== C24H12.4 (RNA helicase) in Caenorhabditis elegans ==

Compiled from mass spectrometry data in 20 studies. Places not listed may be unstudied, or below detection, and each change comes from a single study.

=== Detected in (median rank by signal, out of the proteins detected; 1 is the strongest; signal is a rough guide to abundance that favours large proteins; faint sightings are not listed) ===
- gonad [#420 of 2500 (1 study)]
- young adult [#1200 of 5200 (2 studies, 680 to 1700)]
- whole body [#1400 of 5100 (4 studies, 1300 to 2200)]
- whole animal [#1500 of 5000 (3 studies, 1000 to 1600)]
- whole organism [#1700 of 4100 (6 studies, 1200 to 2000)]
- adult worm [#1300 of 2100 (1 study)]

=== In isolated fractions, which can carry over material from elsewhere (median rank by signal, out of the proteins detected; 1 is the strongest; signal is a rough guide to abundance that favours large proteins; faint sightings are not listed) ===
- whole animal, insoluble fraction [#520 of 3900 (1 study)]
- whole animal, polysomes [#600 of 2900 (1 study)]

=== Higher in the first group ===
- L3 larvae (exiting dauer) vs dauer larvae — whole daf-2(e1370) mutant Caenorhabditis elegans larvae — quantified only in L3 larva (n=3)
- ncl-1 RNAi vs control RNAi at adult day 6 — whole adult Caenorhabditis elegans worms fed E. coli HT115 — 1.7-fold (n=5)
- ncl-1 RNAi vs control RNAi at adult day 12 — whole adult Caenorhabditis elegans worms fed E. coli HT115 — 2.1-fold (n=5)

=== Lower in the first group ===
- UV-B (60 mJ/cm2, 6 h) vs mock treatment — whole L1 larvae of Caenorhabditis elegans (wild type N2) — 1.8-fold (n=5)
- day 6 vs day 0, wild type — insoluble protein aggregates from Caenorhabditis elegans — 2.2-fold (n=3)
- day 5 vs day 1 of adulthood, wild type — whole adult C. elegans worms — 3.3-fold (n=4)
- daf-2(e1370) vs wild type, both at day 15 of adulthood — whole adult C. elegans worms — 3-fold (n=4)
- tif-1A RNAi vs control RNAi at adult day 12 — whole adult Caenorhabditis elegans worms fed E. coli HT115 — 2.3-fold (n=5)
- adult day 12 vs adult day 2, both control RNAi — whole adult Caenorhabditis elegans worms fed E. coli HT115 — 2.2-fold (n=5)

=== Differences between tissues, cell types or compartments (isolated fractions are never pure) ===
- gonad vs intestine, single-worm tissue — Caenorhabditis elegans — 65-fold higher (n=6)
- gonad vs intestine, tissue pooled from five worms — Caenorhabditis elegans — 4.1-fold higher (n=4)
- gonad vs intestine — Caenorhabditis elegans — 41-fold higher (n=3)